**4-Hydroxyglutamic acid**

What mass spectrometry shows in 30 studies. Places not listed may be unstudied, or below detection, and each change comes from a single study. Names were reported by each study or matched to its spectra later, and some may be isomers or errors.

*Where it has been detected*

- blood plasma (Homo sapiens) — 9 studies
- skeletal muscle (Bos taurus) — 2 studies
- right ventricle (Rattus norvegicus) — 2 studies
- cultured cells (Bacillus subtilis) — 1 study
- MDCK cells (Canis lupus familiaris) — 1 study
- mother bulb (Corydalis yanhusuo) — 1 study
- son bulb (Corydalis yanhusuo) — 1 study
- fruit (Eriobotrya japonica) — 1 study
- blood serum (Homo sapiens) — 1 study
- blood serum (Homo sapiens with Plasmodium falciparum) — 1 study
- liver (Homo sapiens) — 1 study
- feces (Homo sapiens) — 1 study
- urine (Homo sapiens) — 1 study
- CAR T cells (Homo sapiens) — 1 study
- fallopian tube epithelial cells (Homo sapiens) — 1 study
- pancreas (Homo sapiens) — 1 study
- liver (Macaca fascicularis) — 1 study
- blood serum (Macaca fascicularis) — 1 study
- hepatic portal vein serum (Macaca fascicularis) — 1 study
- cecal contents (Mus musculus with Clostridioides difficile) — 1 study
- blood serum (Mus musculus) — 1 study
- heart (Mus musculus) — 1 study
- colon mucosa (Mus musculus) — 1 study
- bladder (Mus musculus) — 1 study
- kidney (Mus musculus) — 1 study
- liver (Mus musculus) — 1 study
- lung (Mus musculus) — 1 study
- pancreas (Mus musculus) — 1 study
- spleen (Mus musculus) — 1 study
- thymus (Mus musculus) — 1 study
- rumen fluid (Ovis aries) — 1 study
- blood plasma (Rattus norvegicus) — 1 study
- feces (microbial community with Homo sapiens) — 1 study

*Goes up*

- cecal content of cefoperazone-treated adult C57BL/6 mice; 24 h after C. difficile challenge vs before challenge: 1.9× (n=7)
- Bacillus subtilis mneP mneS mutant cells grown in LB; 0.15 mM MnCl2 vs untreated: 5.2× (n=3)
- Bacillus subtilis yqgC sodA double mutant cells grown in LB; 0.15 mM MnCl2 vs untreated: 3.1× (n=3)
- Bacillus subtilis CU1065 cells grown in LB; 0.15 mM MnCl2 for 60 min vs untreated, mneP mneS deletion: 4.6× (n=3)
- Bacillus subtilis CU1065 cells grown in LB; 0.15 mM MnCl2 for 60 min vs untreated, sodA deletion: 1.6× (n=3)
- Bacillus subtilis CU1065 cells grown in LB; 0.15 mM MnCl2 for 60 min vs untreated, yqgC sodA deletion: 4× (n=3)
- liver of male C57BL/6NCrl mice; 24-month-old vs 3-month-old: 2× (n=7)
- liver of male C57BL/6J mice; alpha-ketoglutarate vs PBS, 3 h, in old mice: 5.4× (n=4)
- mother bulbs of field-grown Corydalis yanhusuo; maturity period vs expansion period: 1.6× (n=3)
- longissimus dorsi muscle (ribeye) of Black Angus cattle; grass-fed (pasture-finished) vs grain-fed: 2.4× (n=8)

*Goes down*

- heart tissue of mice; transverse aortic constriction vs sham surgery, both on vehicle: 4.2× (n=4)
- heart of male C57BL/6NCrl mice; 24-month-old vs 3-month-old: 2× (n=7)
- kidney of male C57BL/6NCrl mice; 24-month-old vs 3-month-old: 2.2× (n=7)
- liver of male C57BL/6J mice; old vs young mice, both injected with PBS: 1.6× (n=4)
- canine MDCK kidney cells; Exoc5 knockdown vs control: 2.2× (n=6)
- right ventricular free wall of adult male rats; SC144 vs vehicle, both in monocrotaline rats: 1.6× (n=10)